## SAUSA300_1692 (PepSY domain-containing protein) in Staphylococcus aureus [A0A0H2XFE1]

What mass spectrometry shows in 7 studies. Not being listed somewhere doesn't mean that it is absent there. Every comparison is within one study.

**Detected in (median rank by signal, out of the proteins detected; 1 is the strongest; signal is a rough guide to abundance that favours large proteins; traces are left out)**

* cultured cells  #670 of 1400 (7 studies, 430 to 870)

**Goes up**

* 16 h vs 3 h of growth, in secreted proteins from Staphylococcus aureus USA300 LAC cultures grown in TSB: 2.1x (n=4)
* growth on bovine serum vs growth on BHI, in Staphylococcus aureus JE2 (MRSA) cultures grown on agar: 3.6x (n=5)
* growth in milk vs growth on BHI, in Staphylococcus aureus JE2 (MRSA) cultures grown on agar: 2.6x (n=5)